## Labeo rohita Collagen alpha-1(XII) chain-like isoform X1 (ROHU_008913)

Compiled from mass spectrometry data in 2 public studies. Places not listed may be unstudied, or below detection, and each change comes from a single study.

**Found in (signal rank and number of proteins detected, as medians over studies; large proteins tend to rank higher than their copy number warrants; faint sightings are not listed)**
* intestine	#71 of 2000 (1 study)
* kidney (Labeo rohita with Edwardsiella tarda)	#190 of 660 (1 study)
* kidney	#300 of 820 (1 study)